**lsm-3 (U6 snRNA-associated Sm-like protein LSm3) in Caenorhabditis elegans**

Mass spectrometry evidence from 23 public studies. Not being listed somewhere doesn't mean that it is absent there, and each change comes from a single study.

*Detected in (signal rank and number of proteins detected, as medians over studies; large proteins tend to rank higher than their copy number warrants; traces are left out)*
young adult | #800 of 3000 (2 studies, 600 to 990)
whole body | #1100 of 4900 (6 studies, 660 to 2700)
gonad | #920 of 2500 (1 study)
whole organism | #1300 of 4500 (5 studies, 680 to 2200)
embryo | #1000 of 1900 (1 study)
whole worm | #980 of 1400 (1 study)
whole animal | #1900 of 4300 (3 studies, 1000 to 2300)
intestine | #1400 of 2100 (1 study)
dauer larva | #2100 of 3100 (1 study)
larva | #2200 of 3300 (1 study)

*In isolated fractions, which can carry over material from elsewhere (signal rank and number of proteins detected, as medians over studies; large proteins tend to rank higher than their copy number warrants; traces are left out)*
whole-animal lysate, soluble fraction | #880 of 4000 (1 study)

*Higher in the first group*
single whole adult Caenorhabditis elegans worms | adult day 10 vs adult day 1 | 2.1-fold (n=10)
single whole adult Caenorhabditis elegans worms | adult day 5 vs adult day 1 | 1.7-fold (n=11)
insoluble protein aggregates from Caenorhabditis elegans | day 6 vs day 0, wild type | 1.8-fold (n=3)
whole adult C. elegans worms | day 5 vs day 1 of adulthood, wild type | 1.7-fold (n=4)
whole adult C. elegans worms | daf-2(e1370) vs wild type, both at day 15 of adulthood | 2.4-fold (n=4)

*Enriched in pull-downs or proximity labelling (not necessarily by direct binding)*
GFP-Trap pull-downs from Caenorhabditis elegans | GCN-1 pull-down vs N2 control | quantified only in GCN-1 IP (n=3)

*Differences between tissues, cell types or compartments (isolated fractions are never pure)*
Caenorhabditis elegans | gonad vs intestine, single-worm tissue | 2.8-fold higher (n=6)
Caenorhabditis elegans | gonad vs intestine, tissue pooled from five worms | 2-fold higher (n=4)
Caenorhabditis elegans | gonad vs intestine | 3.1-fold higher (n=3)